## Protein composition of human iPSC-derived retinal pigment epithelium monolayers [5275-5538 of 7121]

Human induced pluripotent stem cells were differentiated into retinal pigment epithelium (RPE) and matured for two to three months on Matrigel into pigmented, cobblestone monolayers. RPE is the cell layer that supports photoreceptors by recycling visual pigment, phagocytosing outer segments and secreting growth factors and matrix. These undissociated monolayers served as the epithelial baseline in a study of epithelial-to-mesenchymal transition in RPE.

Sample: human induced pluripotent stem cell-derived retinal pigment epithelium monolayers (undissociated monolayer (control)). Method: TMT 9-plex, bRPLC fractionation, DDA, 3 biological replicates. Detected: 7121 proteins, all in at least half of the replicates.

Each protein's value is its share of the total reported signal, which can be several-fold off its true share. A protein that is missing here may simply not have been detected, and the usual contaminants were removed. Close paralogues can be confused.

symbol,name,amount (ppm)
ZWILCH,Protein zwilch homolog,17
SMIM20,Small integral membrane protein 20,16
JMJD6,Bifunctional arginine demethylase and lysyl-hydroxylase JMJD6,16
CTU1,Cytoplasmic tRNA 2-thiolation protein 1,16
RNF31,E3 ubiquitin-protein ligase RNF31,16
WIPI1,WD repeat domain phosphoinositide-interacting protein 1,16
BLOC1S5,Biogenesis of lysosome-related organelles complex 1 subunit 5,16
CSF1,Macrophage colony-stimulating factor 1,16
PPIL2,RING-type E3 ubiquitin-protein ligase PPIL2,16
AATF,Protein AATF,16
INTS4,Integrator complex subunit 4,16
WASL,Actin nucleation-promoting factor WASL,16
FUT11,GDP-fucose protein O-fucosyltransferase 4,16
MCUR1,Mitochondrial calcium uniporter regulator 1,16
MRPS26,Small ribosomal subunit protein mS26,16
GHDC,GH3 domain-containing protein,16
DDX28,Probable ATP-dependent RNA helicase DDX28,16
JPH2,Junctophilin-2,16
PPIC,Peptidyl-prolyl cis-trans isomerase C,16
AFAP1,Actin filament-associated protein 1,16
INPP5A,Inositol polyphosphate-5-phosphatase A,16
RFK,Riboflavin kinase,16
COL14A1,Collagen alpha-1(XIV) chain,16
ZHX2,Zinc fingers and homeoboxes protein 2,16
DNAH10,Dynein axonemal heavy chain 10,16
WWC2,Protein WWC2,16
ECD,Protein ecdysoneless homolog,16
PLCB3,"1-phosphatidylinositol 4,5-bisphosphate phosphodiesterase beta-3",16
STRIP1,Striatin-interacting protein 1,16
FGF2,Fibroblast growth factor 2,16
MTARC1,Mitochondrial amidoxime-reducing component 1,16
SS18L1,Calcium-responsive transactivator,16
CANT1,Soluble calcium-activated nucleotidase 1,16
INTS10,Integrator complex subunit 10,16
ASCC2,Activating signal cointegrator 1 complex subunit 2,16
TMEM9,Proton-transporting V-type ATPase complex assembly regulator TMEM9,16
CLDN3,Claudin-3,16
DTWD2,tRNA-uridine aminocarboxypropyltransferase 2,16
SEMG1/SEMG2,Semenogelin-1,16
POLR3C,DNA-directed RNA polymerase III subunit RPC3,16
FAM210B,"Protein FAM210B, mitochondrial",16
SIGMAR1,Sigma non-opioid intracellular receptor 1,16
TOR3A,Torsin-3A,16
AHDC1,Transcription factor Gibbin,16
KHDC4,KH homology domain-containing protein 4,16
CXorf38,Uncharacterized protein CXorf38,16
TMEM11,"Transmembrane protein 11, mitochondrial",16
RBM34,RNA-binding protein 34,16
ZBTB47,Zinc finger and BTB domain-containing protein 47,16
ITPK1,Inositol-tetrakisphosphate 1-kinase,16
EPHA4,Ephrin type-A receptor 4,16
PIGX,"GPI alpha-1,4-mannosyltransferase I, stabilizing subunit",16
DNAJC21,DnaJ homolog subfamily C member 21,16
KATNB1,Katanin p80 WD40 repeat-containing subunit B1,16
RPS19BP1,Active regulator of SIRT1,16
TTN,Titin,16
EXOSC9,Exosome complex component RRP45,16
TSTD1,Thiosulfate:glutathione sulfurtransferase,16
CDC34,Ubiquitin-conjugating enzyme E2 R1,16
OARD1,ADP-ribose glycohydrolase OARD1,16
SLC30A4,Probable proton-coupled zinc antiporter SLC30A4,16
GTF2E1,General transcription factor IIE subunit 1,16
MRPL55,Large ribosomal subunit protein mL55,16
DYRK1A,Dual specificity tyrosine-phosphorylation-regulated kinase 1A,16
NEB,Nebulin,16
MLLT1,Protein ENL,16
PRMT6,Protein arginine N-methyltransferase 6,16
TUBA8,Tubulin alpha-8 chain,16
PBLD,Phenazine biosynthesis-like domain-containing protein,16
USF1,Upstream stimulatory factor 1,16
CADM2,Cell adhesion molecule 2,16
CSGALNACT2,Chondroitin sulfate N-acetylgalactosaminyltransferase 2,16
TSPAN11,Tetraspanin-11,16
NAGPA,N-acetylglucosamine-1-phosphodiester alpha-N-acetylglucosaminidase,16
PCBD2,Pterin-4-alpha-carbinolamine dehydratase 2,16
AFTPH,Aftiphilin,16
RASA1,Ras GTPase-activating protein 1,16
DHRSX,Polyprenol dehydrogenase,16
ULK3,Serine/threonine-protein kinase ULK3,16
GET4,Golgi to ER traffic protein 4 homolog,16
SRGAP3,SLIT-ROBO Rho GTPase-activating protein 3,16
PARPBP,PCNA-interacting partner,16
BUD13,BUD13 homolog,16
PCYT1B,Choline-phosphate cytidylyltransferase B,16
FERMT1,Fermitin family homolog 1,16
SNAP47,Synaptosomal-associated protein 47,16
MGRN1,E3 ubiquitin-protein ligase MGRN1,16
KIN,DNA/RNA-binding protein KIN17,16
CACNB2,Voltage-dependent L-type calcium channel subunit beta-2,16
RPL7L1,Ribosomal protein uL30-like,16
GRK2/GRK3,Beta-adrenergic receptor kinase 1,16
AGFG2,Arf-GAP domain and FG repeat-containing protein 2,16
PMS2,Mismatch repair endonuclease PMS2,16
ZNF503,Zinc finger protein 503,16
PATL1,Protein PAT1 homolog 1,16
MRPS23,Small ribosomal subunit protein mS23,16
PRKAB2,5'-AMP-activated protein kinase subunit beta-2,16
ZMIZ1,Zinc finger MIZ domain-containing protein 1,16
PANK3,Pantothenate kinase 3,16
UNC5B,Netrin receptor UNC5B,16
STC1,Stanniocalcin-1,16
DAPK3,Death-associated protein kinase 3,16
SLC41A3,Solute carrier family 41 member 3,16
EXOSC3,Exosome complex component RRP40,16
USP19,Ubiquitin carboxyl-terminal hydrolase 19,16
NDN,Necdin,16
TSPYL4,Testis-specific Y-encoded-like protein 4,15
MALSU1,Mitochondrial assembly of ribosomal large subunit protein 1,15
DOHH,Deoxyhypusine hydroxylase,15
ING1,Inhibitor of growth protein 1,15
DCTPP1,dCTP pyrophosphatase 1,15
CPEB4,Cytoplasmic polyadenylation element-binding protein 4,15
BLTP1,Bridge-like lipid transfer protein family member 1,15
PXK,PX domain-containing protein kinase-like protein,15
NAA16,"N-alpha-acetyltransferase 16, NatA auxiliary subunit",15
MAP2,Microtubule-associated protein 2,15
NSMAF,Protein FAN,15
PDZRN3,E3 ubiquitin-protein ligase PDZRN3,15
MFSD8,Major facilitator superfamily domain-containing protein 8,15
RPL36AL,Ribosomal protein eL42-like,15
GRAMD2B,GRAM domain-containing protein 2B,15
TNFAIP3,Tumor necrosis factor alpha-induced protein 3,15
JMJD4,2-oxoglutarate and iron-dependent oxygenase JMJD4,15
LAMTOR5,Ragulator complex protein LAMTOR5,15
IL17RD,Interleukin-17 receptor D,15
WWTR1,WW domain-containing transcription regulator protein 1,15
JMJD1C,Probable JmjC domain-containing histone demethylation protein 2C,15
POLR3D,DNA-directed RNA polymerase III subunit RPC4,15
HEMK2,Methyltransferase HEMK2,15
FAM3A,Protein FAM3A,15
PDGFRL,Platelet-derived growth factor receptor-like protein,15
EPHB3,Ephrin type-B receptor 3,15
TUT1,Speckle targeted PIP5K1A-regulated poly(A) polymerase,15
PIGU,GPI-anchor transamidase component PIGU,15
DVL3,Segment polarity protein dishevelled homolog DVL-3,15
UBE2C,Ubiquitin-conjugating enzyme E2 C,15
TANC2,Protein TANC2,15
CNTRL,Centriolin,15
PAXBP1,PAX3- and PAX7-binding protein 1,15
RPS6KA5,Ribosomal protein S6 kinase alpha-5,15
TXNRD3,Thioredoxin reductase 3,15
ARHGEF3,Rho guanine nucleotide exchange factor 3,15
WDR45B,WD repeat domain phosphoinositide-interacting protein 3,15
RIGI,Antiviral innate immune response receptor RIG-I,15
SLC1A5,Neutral amino acid transporter B(0),15
HSPA13,Heat shock 70 kDa protein 13,15
NSMCE2,E3 SUMO-protein ligase NSE2,15
CCDC28A,Coiled-coil domain-containing protein 28A,15
FUOM,Fucose mutarotase,15
URI1,Unconventional prefoldin RPB5 interactor 1,15
CEP55,Centrosomal protein of 55 kDa,15
MPDU1,Mannose-P-dolichol utilization defect 1 protein,15
DNMT3A,DNA (cytosine-5)-methyltransferase 3A,15
DYNLRB1/DYNLRB2,Dynein light chain roadblock-type 1,15
CNN1,Calponin-1,15
ATP13A2,Polyamine-transporting ATPase 13A2,15
SLC24A5,Sodium/potassium/calcium exchanger 5,15
TMEM268,Transmembrane protein 268,15
PDCD2,Programmed cell death protein 2,15
DHPS,Deoxyhypusine synthase,15
ACAD11,Acyl-CoA dehydrogenase family member 11,15
TYMS,Thymidylate synthase,15
SHQ1,Protein SHQ1 homolog,15
VIRMA,Protein virilizer homolog,15
DSTYK,Dual serine/threonine and tyrosine protein kinase,15
TBC1D10A,TBC1 domain family member 10A,15
HELLS,Lymphoid-specific helicase,15
SERGEF,Secretion-regulating guanine nucleotide exchange factor,15
CEBPZOS,Protein CEBPZOS,15
FCHO2,F-BAR domain only protein 2,15
ALG13,UDP-N-acetylglucosamine transferase subunit ALG13,15
TMEM175,Endosomal/lysosomal proton channel TMEM175,15
TOMM6,Mitochondrial import receptor subunit TOM6 homolog,15
YIPF1,Protein YIPF1,15
RYBP,RING1 and YY1-binding protein,15
C2orf69,Mitochondrial protein C2orf69,15
ATP11B,Phospholipid-transporting ATPase IF,15
PRMT3,Protein arginine N-methyltransferase 3,15
FPGS,"Folylpolyglutamate synthase, mitochondrial",15
PRPF40B,Pre-mRNA-processing factor 40 homolog B,15
SNX33,Sorting nexin-33,15
AP1G2,AP-1 complex subunit gamma-like 2,15
MRPL43,Large ribosomal subunit protein mL43,15
HGH1,Protein HGH1 homolog,15
SLC45A2,Membrane-associated transporter protein,15
HSF1,Heat shock factor protein 1,15
CWF19L2,CWF19-like protein 2,15
WWC1,Protein KIBRA,15
SEZ6L2,Seizure 6-like protein 2,15
MACO1,Macoilin,15
SEMA3F,Semaphorin-3F,15
KDM8,Bifunctional peptidase and arginyl-hydroxylase JMJD5,15
PHF12,PHD finger protein 12,15
TTF2,Transcription termination factor 2,15
LONP2,"Lon protease homolog 2, peroxisomal",15
GALNT4,Polypeptide N-acetylgalactosaminyltransferase 4,15
C19orf47,Uncharacterized protein C19orf47,15
STBD1,Starch-binding domain-containing protein 1,15
TOMM20,Mitochondrial import receptor subunit TOM20 homolog,15
NUP58,Nucleoporin p58/p45,15
RSRC1,Serine/Arginine-related protein 53,15
CACNA2D1,Voltage-dependent calcium channel subunit alpha-2/delta-1,15
SNX19,Sorting nexin-19,15
PXYLP1,2-phosphoxylose phosphatase 1,15
PIBF1,Progesterone-induced-blocking factor 1,15
OSBPL3,Oxysterol-binding protein-related protein 3,15
PI4KB,Phosphatidylinositol 4-kinase beta,15
PHAX,Phosphorylated adapter RNA export protein,15
WDR20,WD repeat-containing protein 20,15
GLRX5,"Glutaredoxin-related protein 5, mitochondrial",15
MEGF9,Multiple epidermal growth factor-like domains protein 9,15
RNF149,E3 ubiquitin-protein ligase RNF149,15
ADAMTSL4,ADAMTS-like protein 4,14
PSMB9,Proteasome subunit beta type-9,14
COA3,"Cytochrome c oxidase assembly factor 3 homolog, mitochondrial",14
RNF2,E3 ubiquitin-protein ligase RING2,14
ACTR5,Actin-related protein 5,14
DDX50,ATP-dependent RNA helicase DDX50,14
ITGB6,Integrin beta-6,14
MARS2,"Methionine--tRNA ligase, mitochondrial",14
NSMCE3,Non-structural maintenance of chromosomes element 3 homolog,14
CYB5A,Cytochrome b5,14
PDCD2L,Programmed cell death protein 2-like,14
KCTD18,BTB/POZ domain-containing protein KCTD18,14
HAUS6,HAUS augmin-like complex subunit 6,14
ARHGAP21,Rho GTPase-activating protein 21,14
PHF8,Histone lysine demethylase PHF8,14
TTL,Tubulin--tyrosine ligase,14
RGL2,Ral guanine nucleotide dissociation stimulator-like 2,14
SLC23A2,Solute carrier family 23 member 2,14
MUL1,Mitochondrial ubiquitin ligase activator of NFKB 1,14
CHUK,Inhibitor of nuclear factor kappa-B kinase subunit alpha,14
IFT25,Intraflagellar transport protein 25 homolog,14
SUMO3,Small ubiquitin-related modifier 3,14
ATP11A,Phospholipid-transporting ATPase IH,14
SORBS1,Sorbin and SH3 domain-containing protein 1,14
TXNDC15,Thioredoxin domain-containing protein 15,14
TOP3A,DNA topoisomerase 3-alpha,14
GTPBP3,"5-taurinomethyluridine-[tRNA] synthase subunit GTPB3, mitochondrial",14
LPGAT1,Acyl-CoA:lysophosphatidylglycerol acyltransferase 1,14
SH3BP5,SH3 domain-binding protein 5,14
GPAT4,Glycerol-3-phosphate acyltransferase 4,14
TECPR1,Tectonin beta-propeller repeat-containing protein 1,14
S100A4,Protein S100-A4,14
CEP152,Centrosomal protein of 152 kDa,14
CARD19,Caspase recruitment domain-containing protein 19,14
IMP3,U3 small nucleolar ribonucleoprotein protein IMP3,14
ZNF24,Zinc finger protein 24,14
NAB2,NGFI-A-binding protein 2,14
CTDSP1,Carboxy-terminal domain RNA polymerase II polypeptide A small phosphatase 1,14
PARP12,Protein mono-ADP-ribosyltransferase PARP12,14
HAUS8,HAUS augmin-like complex subunit 8,14
LIMS2,LIM and senescent cell antigen-like-containing domain protein 2,14
RIOX2,Ribosomal oxygenase 2,14
MXRA5,Matrix-remodeling-associated protein 5,14
SLC30A7,Zinc transporter 7,14
ROMO1,Reactive oxygen species modulator 1,14
SAV1,Protein salvador homolog 1,14
XIRP2,Xin actin-binding repeat-containing protein 2,14
GAS7,Growth arrest-specific protein 7,14
EEF2K,Eukaryotic elongation factor 2 kinase,14
COQ3,"Ubiquinone biosynthesis O-methyltransferase, mitochondrial",14
PWP1,Periodic tryptophan protein 1 homolog,14
CEP20,Centrosomal protein 20,14